## EOG090X0F8Y (EOG090X0F8Y), Daphnia magna

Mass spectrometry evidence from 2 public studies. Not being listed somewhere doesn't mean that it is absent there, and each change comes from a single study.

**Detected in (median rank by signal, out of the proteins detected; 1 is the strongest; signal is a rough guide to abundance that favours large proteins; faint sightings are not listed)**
- gut; #130 of 5000 (1 study)
- whole body; #320 of 4400 (1 study)
- whole organism; #240 of 2300 (1 study)